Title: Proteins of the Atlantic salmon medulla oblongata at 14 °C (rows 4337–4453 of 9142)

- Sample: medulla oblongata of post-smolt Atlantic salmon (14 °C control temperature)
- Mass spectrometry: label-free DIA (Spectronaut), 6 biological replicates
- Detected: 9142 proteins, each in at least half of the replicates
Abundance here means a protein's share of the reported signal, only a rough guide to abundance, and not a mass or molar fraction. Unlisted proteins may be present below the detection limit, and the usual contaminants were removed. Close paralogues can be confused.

Rank	Gene name	Protein id	Description	Abundance (ppm)	Seen in
4337	LOC106567221	A0A1S3LLG5	Translation initiation factor IF-2-like	14	4/6
4338	LOC106602333	A0A1S3RF21	Hemogen-like	14	6/6
4339	LOC106587553	A0A1S3PV07	Tyrosine-protein kinase	14	6/6
4340	akt2	B5DGG0	non-specific serine/threonine protein kinase	14	6/6
4341	LOC106562412	A0A1S3KVP8	Membrane-associated phosphatidylinositol transfer protein 2-like isoform X1	14	6/6
4342	LOC106574469	A0A1S3MRN0	Neutral cholesterol ester hydrolase 1-like	14	6/6
4343	LOC106601960	A0A1S3RDD3	Rho GDP-dissociation inhibitor 2-like	14	6/6
4344	LOC106593517	A0A1S3QJW5	Cytosolic Fe-S cluster assembly factor LOC106593517	14	6/6
4345	LOC106570366	A0A1S3M4U0	Glutathione S-transferase A-like	14	6/6
4346	LOC106571473	A0A1S3MAU1	Inverted formin-2-like isoform X1	14	6/6
4347	LOC106595143	A0A1S3QPK6	UTP--glucose-1-phosphate uridylyltransferase	14	6/6
4348	LOC106595057	A0A1S3QPC2	Protein furry homolog	14	6/6
4349	svop	A0A1S3NN73	Synaptic vesicle 2-related protein isoform X1	14	6/6
4350	LOC106565784	A0A1S3LCT4	Protein NDRG3-like isoform X1	14	6/6
4351	SLIRP	B5XGG6	SRA stem-loop-interacting RNA-binding protein, mitochondrial	14	6/6
4352	LOC106562517	A0A1S3KW33	Tumor suppressor p53-binding protein 1-like isoform X1	14	6/6
4353	LOC106587746	A0A1S3PVW2	Inositol hexakisphosphate and diphosphoinositol-pentakisphosphate kinase	14	6/6
4354	LOC106560851	A0A1S3KM23	GTP-binding protein SAR1b-like	14	6/6
4355	LOC106585282	A0A1S3PGS7	CAP-Gly domain-containing linker protein 1-like isoform X1	14	6/6
4356	LOC106567853	A0A1S3LQK3	Myelin proteolipid protein-like isoform X1	14	6/6
4357	LOC106609923	A0A1S3SJC9	Fibrinogen gamma chain-like	14	4/6
4358	pdcl	A0A1S3KKM7	Phosducin-like protein isoform X1	14	6/6
4359	LOC106607127	A0A1S3S4D4	Protein FMC1 homolog	14	6/6
4360	LOC106604502	A0A1S3RQX2	Protocadherin-1-like isoform X1	14	6/6
4361	LOC106581046	A0A1S3NS05	Clustered mitochondria protein homolog	14	6/6
4362	LOC106577155	A0A1S3N4L0	non-specific serine/threonine protein kinase	14	6/6
4363	LOC106608065	A0A1S3SA60	Lysosome-associated membrane glycoprotein 5-like	14	6/6
4364	RT07	B5X703	28S ribosomal protein S7, mitochondrial	14	6/6
4365	LOC106567552	A0A1S3LPI7	CAP-Gly domain-containing linker protein 2-like isoform X1	14	6/6
4366	ECHP	B5X3J9	enoyl-CoA hydratase	14	6/6
4367	LOC106592057	A0A1S3QFP7	Mitogen-activated protein kinase 1-like	14	6/6
4368	LOC106612594	A0A1S3SYE1	SUMO-activating enzyme subunit 1-like	14	6/6
4369	LOC106608729	A0A1S3SD84	Fragile X mental retardation syndrome-related protein 1-like isoform X1	14	6/6
4370	LOC106569287	A0A1S3LYG6	NudC domain-containing protein 3-like	14	6/6
4371	LOC106604201	A0A1S3RPB6	Vesicular integral-membrane protein VIP36-like isoform X1	14	6/6
4372	LOC106573748	A0A1S3MP34	Collagen alpha-1(XII) chain-like isoform X1	14	6/6
4373	dnajc2	A0A1S3SIT5	DnaJ homolog subfamily C member 2	14	6/6
4374	LOC106562976	A0A1S3KY05	Disabled homolog 2-interacting protein-like isoform X1	14	6/6
4375	LOC106562994	A0A1S3KY39	seizure 6-like protein	14	6/6
4376	ABCF2	B5X0Y6	ATP-binding cassette sub-family F member 2	13	6/6
4377	LOC106607891	A0A1S3S921	Centrosomal protein of 170 kDa protein B-like isoform X1	13	6/6
4378	LOC106610266	A0A1S3SKX3	General vesicular transport factor p115-like isoform X1	13	6/6
4379	LOC106584550	A0A1S3PCY2	Alpha-aminoadipic semialdehyde synthase, mitochondrial-like	13	6/6
4380	LOC106584631	A0A1S3PDA9	Phosphatidylinositol 4-phosphate 3-kinase C2 domain-containing subunit alpha-like	13	6/6
4381	stambp	A0A1S3PKR0	STAM-binding protein	13	6/6
4382	lamtor2	B5X7X4	Ragulator complex protein LAMTOR2	13	6/6
4383	CC060	B5X6F9	NADH dehydrogenase [ubiquinone] 1 alpha subcomplex assembly factor 3	13	6/6
4384	LOC106563121	A0A1S3KYN9	Patatin-like phospholipase domain-containing protein 7	13	6/6
4385	LOC106613668	A0A1S3T4X4	BOS complex subunit NCLN	13	6/6
4386	LOC106612708	A0A1S3SZ39	Spectrin beta chain, non-erythrocytic 4-like isoform X1	13	6/6
4387	THAS	C0H8T2	Thromboxane-A synthase	13	6/6
4388	LOC106604691	A0A1S3RS40	N-alpha-acetyltransferase 15, NatA auxiliary subunit-like isoform X1	13	6/6
4389	LOC106573324	A0A1S3MKN6	Guanine nucleotide-binding protein G(I) subunit alpha-1-like	13	6/6
4390	LOC106610886	A0A1S3SNV0	Cytosolic 5'-nucleotidase 1A-like isoform X1	13	6/6
4391	LOC106581117	A0A1S3NSG8	Mitochondrial intermediate peptidase-like isoform X1	13	6/6
4392	LOC106600280	A0A1S3R5P2	Matrix metalloproteinase-14-like	13	4/6
4393	V26BB	B5X1R6	Vacuolar protein sorting-associated protein 26B-B	13	6/6
4394	LOC106582438	D0QYP8	1-acyl-sn-glycerol-3-phosphate acyltransferase gamma-like isoform X2	13	6/6
4395	LOC106562435	A0A1S3KVT7	Unconventional myosin-Va-like	13	6/6
4396	LOC106579452	A0A1S3NHG2	SH3 domain-containing kinase-binding protein 1-like isoform X1	13	6/6
4397	LOC106561425	A0A1S3KQ99	Early endosome antigen 1-like isoform X1	13	6/6
4398	LOC106561729	A0A1S3KRU7	Tumor protein p53-inducible protein 11	13	6/6
4399	LOC106610003	A0A1S3SJP7	Long-chain-fatty-acid--CoA ligase	13	6/6
4400	LOC106571434	A0A1S3S8N5	Atypical kinase ADCK3, mitochondrial-like isoform X1	13	6/6
4401	LOC106608927	A0A1S3SE95	Echinoderm microtubule-associated protein-like 1 isoform X1	13	6/6
4402	LOC106602025	A0A1S3RC60	Epsin-3-like	13	6/6
4403	LOC106564871	A0A1S3L8M6	Cytoplasmic phosphatidylinositol transfer protein 1-like isoform X1	13	6/6
4404	RT32	B9ENL3	39S ribosomal protein L42, mitochondrial-like	13	6/6
4405	LOC106572186	A0A1S3MEU2	Agrin	13	6/6
4406	LOC106587550	A0A1S3PV02	Switch-associated protein 70-like isoform X1	13	6/6
4407	LOC106571624	A0A1S3MBH5	Kelch repeat and BTB domain-containing protein 11-like	13	6/6
4408	PIMT	B9EQH3	Protein-L-isoaspartate O-methyltransferase	13	6/6
4409	LOC106606759	A0A1S3S2H4	Pyridoxal-dependent decarboxylase domain-containing protein 1-like	13	6/6
4410	LOC106573309	A0A1S3MLM1	Inositol 1,4,5-trisphosphate receptor	13	6/6
4411	LOC106566187	A0A1S3LFD2	Translation machinery-associated protein 7	13	6/6
4412	LOC106565576	A0A1S3LBI7	Metabotropic glutamate receptor 3	13	6/6
4413	serb	B5X9K1	phosphoserine phosphatase	13	6/6
4414	LOC106608836	A0A1S3SDR2	Mitochondrial inner membrane protein OXA1L-like	13	6/6
4415	cssa28h17orf62	A0A1S3Q4W3	Essential for reactive oxygen species protein	13	6/6
4416	LOC106586742	A0A1S3PQ47	Cytochrome c oxidase assembly factor 5	13	6/6
4417	LOC106562638	A0A1S3KWM7	ATP-dependent Clp protease ATP-binding subunit clpX-like, mitochondrial	13	6/6
4418	LOC106604545	A0A1S3RR83	LIM and calponin homology domains-containing protein 1-like isoform X1	13	6/6
4419	CBX3	B5X5R0	Chromobox protein homolog 3	13	6/6
4420	FBLN1	B5X3N0	Fibulin-1	13	6/6
4421	LOC106567116	A0A1S3LKY1	Phospholipid-transporting ATPase	13	6/6
4422	mrpl40	A0A1S3NNF0	39S ribosomal protein L40, mitochondrial isoform X1	13	6/6
4423	LOC106584891	A0A1S3PEF0	Tight junction protein ZO-2-like isoform X1	13	6/6
4424	LOC106574765	A0A1S3MSZ4	Kinesin heavy chain isoform 5C-like	13	6/6
4425	LOC106570375	A0A1S3M557	Serine/arginine-rich splicing factor 10-like isoform X1	13	6/6
4426	LOC106597507	A0A1S3QXK7	UDP-glucose 6-dehydrogenase-like isoform X1	13	6/6
4427	hid1	A0A1S3Q799	Protein HID1 isoform X1	13	6/6
4428	LOC106604683	A0A1S3RRY2	Uncharacterized protein si:ch211-175m2.5	13	6/6
4429	LOC106561768	A0A1S3KS76	Tight junction protein ZO-1-like	13	6/6
4430	LOC106565841	A0A1S3LDI2	Membrane-associated guanylate kinase, WW and PDZ domain-containing protein 1-like isoform X1	13	6/6
4431	LOC106605416	A0A1S3RW84	Aromatic-L-amino-acid decarboxylase-like	13	6/6
4432	arcn1	A0A1S3SXR5	Coatomer subunit delta	13	6/6
4433	LOC106600386	A0A1S3R5P7	Coatomer subunit alpha	13	6/6
4434	LOC106570558	A0A1S3M5L8	Stathmin	13	6/6
4435	LOC106577720	A0A1S3N896	Sulfotransferase	13	6/6
4436	LOC106602090	A0A1S3RDT4	Huntingtin-like	13	6/6
4437	LOC106577539	A0A1S3N6R9	Neurexin-2-like isoform X2	13	6/6
4438	LOC106603090	A0A1S3RIU3	Radial spoke head protein 6 homolog A-like	13	6/6
4439	mrpl53	A0A1S3M6A1	39S ribosomal protein L53, mitochondrial	13	6/6
4440	LOC106595188	A0A1S3QPQ7	Heat shock 70 kDa protein 14-like	13	6/6
4441	if3ei	A0A1S3NHJ9	Eukaryotic translation initiation factor 3 subunit L	13	6/6
4442	LOC106590570	A0A1S3QCL2	DnaJ homolog subfamily A member 3, mitochondrial-like isoform X1	13	6/6
4443	LOC106605930	A0A1S3RZL5	Cullin-9-like isoform X1	13	6/6
4444	ncstn	A0A1S3R483	Nicastrin	13	6/6
4445	vps13c	A0A1S3PWS6	Vacuolar protein sorting-associated protein 13C	13	6/6
4446	edc4	A0A1S3MNZ3	Enhancer of mRNA-decapping protein 4	13	6/6
4447	LOC106589075	A0A1S3Q2M5	Importin subunit alpha	13	6/6
4448	LOC106591813	A0A1S3QF29	Synaptojanin-2-binding protein-like	13	6/6
4449	LOC106609177	A0A1S3SFM1	ADP-ribosylation factor-like protein 1	13	6/6
4450	itih2	A0A1S3SG78	Inter-alpha-trypsin inhibitor heavy chain H2	13	6/6
4451	LOC106578928	A0A1S3NE38	Protein transport protein Sec24C-like isoform X1	13	6/6
4452	LOC106563325	A0A1S3L015	Intracellular hyaluronan-binding protein 4-like isoform X1	13	6/6
4453	LOC106579666	A0A1S3NIK1	Uncharacterized protein LOC106579666	13	6/6